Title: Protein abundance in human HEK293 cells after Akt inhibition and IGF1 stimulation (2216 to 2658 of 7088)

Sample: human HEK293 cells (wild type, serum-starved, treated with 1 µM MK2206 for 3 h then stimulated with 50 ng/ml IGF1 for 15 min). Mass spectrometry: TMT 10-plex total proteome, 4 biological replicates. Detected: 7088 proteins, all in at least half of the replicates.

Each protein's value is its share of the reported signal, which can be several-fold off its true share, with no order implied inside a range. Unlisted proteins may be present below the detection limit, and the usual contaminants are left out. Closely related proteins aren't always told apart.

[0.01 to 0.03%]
AAMDC [Q9H7C9]; AARSD1 [Q9BTE6]; ABCB10 [Q9NRK6]; ABRAXAS2 [Q15018]; ABT1 [Q9ULW3]; ACADSB [P45954]; ACSL4 [O60488]; ADI1 [Q9BV57]; AGAP3 [Q96P47]; AGO2 [Q9UKV8]; AGTPBP1 [Q9UPW5]; AKAP1 [Q92667]; AKAP17A [Q02040]; ALDH6A1 [Q02252]; ALKBH5 [Q6P6C2]; ANAPC2 [Q9UJX6].
ANKZF1 [Q9H8Y5]; APAF1 [O14727]; ARHGAP12 [Q8IWW6]; ARHGAP5 [Q13017]; ARID4B [Q4LE39]; ARPC1B [O15143]; ARPC3 [O15145]; ASS1 [P00966]; ATG16L1 [Q676U5]; ATG3 [Q9NT62]; ATP5MG [O75964]; ATP6V1D [Q9Y5K8]; BAZ2A [Q9UIF9]; BAZ2B [Q9UIF8]; BCKDHA [P12694]; BLM [P54132].
C19orf53 [Q9UNZ5]; C2CD5 [Q86YS7]; C9orf78 [Q9NZ63]; CACNA2D1 [P54289]; CADM1 [Q9BY67]; CALM1 [P62158]; CBX1 [P83916]; CCDC25 [Q86WR0]; CD109 [Q6YHK3]; CENPC [Q03188]; CFAP298 [P57076]; CFDP1 [Q9UEE9]; CHP1 [Q99653]; CIT [O14578]; CLCC1 [Q96S66]; CLIC4 [Q9Y696].
CLNS1A [P54105]; CMPK1 [P30085]; CNOT2 [Q9NZN8]; COASY [Q13057]; COG4 [Q9H9E3]; COPS6 [Q7L5N1]; CORO1B [Q9BR76]; COTL1 [Q14019]; CPD [O75976]; CPOX [P36551]; CPVL [Q9H3G5]; CSNK1A1 [P48729]; CSNK1E [P49674]; CSTB [P04080]; CZIB [Q9NWV4]; DCTN4 [Q9UJW0].
DCUN1D5 [Q9BTE7]; DDB2 [Q92466]; DDX39A [O00148]; DHX37 [Q8IY37]; DIAPH2 [O60879]; DIS3L2 [Q8IYB7]; DNAJC17 [Q9NVM6]; DNAJC21 [Q5F1R6]; DOCK11 [Q5JSL3]; DSC2 [Q02487]; DVL2 [O14641]; EARS2 [Q5JPH6]; EEF2K [O00418]; EHMT1 [Q9H9B1]; EIF2D [P41214]; EIF4A2 [Q14240].
ELP3 [Q9H9T3]; EMG1 [Q92979]; ENPEP [Q07075]; ERCC2 [P18074]; ERCC3 [P19447]; ERCC5 [P28715]; ERCC6L [Q2NKX8]; ERI1 [Q8IV48]; ERI3 [O43414]; ERLIN1 [O75477]; ESPL1 [Q14674]; EXOSC6 [Q5RKV6]; EXOSC7 [Q15024]; EXOSC8 [Q96B26]; FAM114A2 [Q9NRY5]; FAM91A1 [Q658Y4].
FAU [P62861]; FCHO2 [Q0JRZ9]; FECH [P22830]; FHOD1 [Q9Y613]; FKBP1A [P62942]; FKBP8 [Q14318]; FNBP1 [Q96RU3]; FSD1 [Q9BTV5]; FYCO1 [Q9BQS8]; GADD45GIP1 [Q8TAE8]; GATB [O75879]; GCFC2 [P16383]; GHITM [Q9H3K2]; GIT1 [Q9Y2X7]; GLMN [Q92990]; GNAI2 [P04899].
GNPDA1 [P46926]; GOLPH3 [Q9H4A6]; GORASP2 [Q9H8Y8]; GSN [P06396]; GSTM2 [P28161]; GTF2H2C/GTF2H2 [Q6P1K8]; HACL1 [Q9UJ83]; HARS2 [P49590]; HEATR3 [Q7Z4Q2]; HELZ [P42694]; HERC4 [Q5GLZ8]; HMCES [Q96FZ2]; HMGA2 [P52926]; HPF1 [Q9NWY4]; IFRD1 [O00458]; IFT172 [Q9UG01].
IFT27 [Q9BW83]; IGF1R [P08069]; IKBKB [O14920]; IMP4 [Q96G21]; INTS1 [Q8N201]; IPO11 [Q9UI26]; IRF2BP1 [Q8IU81]; ISG20L2 [Q9H9L3]; ISOC1 [Q96CN7]; ISY1 [Q9ULR0]; ITCH [Q96J02]; JMJD6 [Q6NYC1]; KATNA1 [O75449]; KIF14 [Q15058]; KIF3B [O15066]; KLC4 [Q9NSK0].
L1CAM [P32004]; LACTB2 [Q53H82]; LCLAT1 [Q6UWP7]; LEMD2 [Q8NC56]; LIMD1 [Q9UGP4]; LIN28B [Q6ZN17]; LRATD2 [Q96KN1]; LRPAP1 [P30533]; LRRC57 [Q8N9N7]; LRRFIP1 [Q32MZ4]; LRWD1 [Q9UFC0]; LSG1 [Q9H089]; LSM14A [Q8ND56]; LSM14B [Q9BX40]; LSM2 [Q9Y333]; LSM4 [Q9Y4Z0].
MAN1A1 [P33908]; MAP3K4 [Q9Y6R4]; MAP4K4 [O95819]; MAPK14 [Q16539]; MBNL1/MBNL2 [Q9NR56]; MCTS1 [Q9ULC4]; MELTF [P08582]; METTL3 [Q86U44]; MGME1 [Q9BQP7]; MICAL3 [Q7RTP6]; MIS18A [Q9NYP9]; MIX23 [Q4VC31]; MORF4L1 [Q9UBU8]; MORF4L2 [Q15014]; MRM3 [Q9HC36]; MRPL12 [P52815].
MRPL19 [P49406]; MRPS2 [Q9Y399]; MRPS23 [Q9Y3D9]; MRPS28 [Q9Y2Q9]; MRPS35 [P82673]; MRPS7 [Q9Y2R9]; MTHFD2 [P13995]; MYG1 [Q9HB07]; MYO9B [Q13459]; NAA16 [Q6N069]; NAA35 [Q5VZE5]; NAXE [Q8NCW5]; NBAS [A2RRP1]; NCK1 [P16333]; NDUFA7 [O95182]; NDUFB10 [O96000].
NDUFC2/NDUFC2-KCTD14 [O95298]; NDUFV2 [P19404]; NEDD1 [Q8NHV4]; NOB1 [Q9ULX3]; NOC4L [Q9BVI4]; NOL9 [Q5SY16]; NOP53 [Q9NZM5]; NSA2 [O95478]; NSMCE3 [Q96MG7]; NSUN4 [Q96CB9]; NT5DC3 [Q86UY8]; NUDCD1 [Q96RS6]; NUDCD3 [Q8IVD9]; NUP58 [Q9BVL2]; NUP62 [P37198]; NUSAP1 [Q9BXS6].
NUTF2 [P61970]; OCIAD1 [Q9NX40]; ORC2 [Q13416]; OSBPL3 [Q9H4L5]; OTUD4 [Q01804]; OXA1L [Q15070]; PAAF1 [Q9BRP4]; PACSIN3 [Q9UKS6]; PAIP1 [Q9H074]; PAK4 [O96013]; PARP2 [Q9UGN5]; PAXBP1 [Q9Y5B6]; PBK [Q96KB5]; PDE4DIP [Q5VU43]; PEPD [P12955]; PGLS [O95336].
PGRMC1 [O00264]; PGRMC2 [O15173]; PHF10 [Q8WUB8]; PHF2 [O75151]; PHKA1 [P46020]; PIK3R4 [Q99570]; PIN1 [Q13526]; PITHD1 [Q9GZP4]; PKN1 [Q16512]; PLOD3 [O60568]; POLD2 [P49005]; POLR3E [Q9NVU0]; PPM1F [P49593]; PQBP1 [O60828]; PRCC [Q92733]; PRDX5 [P30044].
PRKRA [O75569]; PSAP [P07602]; PSME1 [Q06323]; PSMG2 [Q969U7]; PTMS [P20962]; PUM2 [Q8TB72]; QTRT1 [Q9BXR0]; RAB13 [P51153]; RAB1B [Q9H0U4]; RAB21 [Q9UL25]; RABGEF1 [Q9UJ41]; RAD23A [P54725]; RADX [Q6NSI4]; RALA [P11233]; RALBP1 [Q15311]; RBP1 [P09455].
RCOR1 [Q9UKL0]; RDH11 [Q8TC12]; RHEB [Q15382]; RIOK1 [Q9BRS2]; RNASEH2B [Q5TBB1]; RNF114 [Q9Y508]; RNF2 [Q99496]; RNPS1 [Q15287]; RPL38 [P63173]; RPRD1A [Q96P16]; RPS15 [P62841]; RRP36 [Q96EU6]; RSU1 [Q15404]; RTCA [O00442]; SCRN1 [Q12765]; SEC11A [P67812].
SEC23B [Q15437]; SEC24A [O95486]; SEC61B [P60468]; SHTN1 [A0MZ66]; SLC25A12 [O75746]; SLC25A22 [Q9H936]; SLIRP [Q9GZT3]; SLU7 [O95391]; SMARCB1 [Q12824]; SMARCD1 [Q96GM5]; SMG8 [Q8ND04]; SMNDC1 [O75940]; SNAP23 [O00161]; SNRPD3 [P62318]; SNTB2 [Q13425]; SPECC1L [Q69YQ0].
SPTLC1 [O15269]; STAG1 [Q8WVM7]; STK38 [Q15208]; STX5 [Q13190]; SUCLG1 [P53597]; SUMO1 [P63165]; SUMO3 [P55854]; SUZ12 [Q15022]; SYK [P43405]; TACC3 [Q9Y6A5]; TAF2 [Q6P1X5]; TAF4 [O00268]; TAF6 [P49848]; TBC1D13 [Q9NVG8]; TIMELESS [Q9UNS1]; TIMM21 [Q9BVV7].
TIPRL [O75663]; TKFC [Q3LXA3]; TLN2 [Q9Y4G6]; TMA7 [Q9Y2S6]; TMTC3 [Q6ZXV5]; TOE1 [Q96GM8]; TONSL [Q96HA7]; TPM4 [P67936]; TRAPPC3 [O43617]; TRIM24 [O15164]; TRIM26 [Q12899]; TRIO [O75962]; TRIP10 [Q15642]; TRIP4 [Q15650]; TRIP6 [Q15654]; TTC1 [Q99614].
TTC27 [Q6P3X3]; TUBG1/TUBG2 [P23258]; TXNL1 [O43396]; UBAP2 [Q5T6F2]; UBE2D3 [P61077]; UBE4A [Q14139]; UBFD1 [O14562]; UBXN1 [Q04323]; UBXN4 [Q92575]; UIMC1 [Q96RL1]; UROD [P06132]; USP11 [P51784]; USP19 [O94966]; USP8 [P40818]; VAT1 [Q99536]; VAV2 [P52735].
VPS18 [Q9P253]; VPS35L [Q7Z3J2]; VTA1 [Q9NP79]; WARS2 [Q9UGM6]; WASL [O00401]; WBP2 [Q969T9]; WDR4 [P57081]; WDR76 [Q9H967]; WRNIP1 [Q96S55]; XPO6 [Q96QU8]; XRCC4 [Q13426]; YOD1 [Q5VVQ6]; ZBTB10 [Q96DT7]; ZBTB21 [Q9ULJ3]; ZC3H4 [Q9UPT8]; ZC3HC1 [Q86WB0].
ZCCHC8 [Q6NZY4]; ZFC3H1 [O60293]; ZNF346 [Q9UL40]; ZPR1 [O75312]; ZYX [Q15942].

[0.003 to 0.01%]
ALDOC [P09972]; ANAPC4 [Q9UJX5]; ARFGAP3 [Q9NP61]; ATAD5 [Q96QE3]; ATF1 [P18846]; ATP2B4 [P23634]; BCR [P11274]; CDK16 [Q00536]; CERT1 [Q9Y5P4].
CHMP2A [O43633]; CMSS1 [Q9BQ75]; CNOT9 [Q92600]; CNPY2 [Q9Y2B0]; COG5 [Q9UP83]; CSNK2B [P67870]; CTSB [P07858]; CXXC1 [Q9P0U4]; CYC1 [P08574].
DIP2A [Q14689]; DOCK1 [Q14185]; ELMOD2 [Q8IZ81]; EML2 [O95834]; ESYT2 [A0FGR8]; GK/GK3 [P32189]; GNS [P15586]; GTF2E2 [P29084]; GUF1 [Q8N442].
HAUS6 [Q7Z4H7]; IMPA1 [P29218]; KIF3A [Q9Y496]; KIN [O60870]; LAMB1 [P07942]; LAMP2 [P13473]; LANCL2 [Q9NS86]; LRRC41 [Q15345]; MAP2K4 [P45985].
MAP3K20 [Q9NYL2]; MAP7D1 [Q3KQU3]; MKRN2 [Q9H000]; MRPL24 [Q96A35]; NDUFB5 [O43674]; NDUFB9 [Q9Y6M9]; NEMP1 [O14524]; NF2 [P35240]; NRDE2 [Q9H7Z3].
OSBPL11 [Q9BXB4]; PAXX [Q9BUH6]; PFDN1 [O60925]; PFN2 [P35080]; PHF8 [Q9UPP1]; PIK3C2A [O00443]; PLEKHA5 [Q9HAU0]; PLS1 [Q14651]; PRPF39 [Q86UA1].
PRPS2 [P11908]; PRPSAP1 [Q14558]; PTCD1 [O75127]; RAB11FIP1 [Q6WKZ4]; RNF123 [Q5XPI4]; RPA2 [P15927]; RSBN1 [Q5VWQ0]; SCPEP1 [Q9HB40]; SDF4 [Q9BRK5].
SEPTIN8 [Q92599]; SETX [Q7Z333]; SH3BGRL [O75368]; SMAP [O00193]; SSR3 [Q9UNL2]; STK26 [Q9P289]; SVIL [O95425]; TFB1M [Q8WVM0]; TMED9 [Q9BVK6].
TPD52 [P55327]; TRMT5 [Q32P41]; TRMT6 [Q9UJA5]; UBE2Q1 [Q7Z7E8]; UBE3C [Q15386]; UBR2 [Q8IWV8]; UFD1 [Q92890]; UNK [Q9C0B0]; USP25 [Q9UHP3].
USP34 [Q70CQ2]; WASF2 [Q9Y6W5]; ZNF207 [O43670]; ZNF512 [Q96ME7]; ZZEF1 [O43149].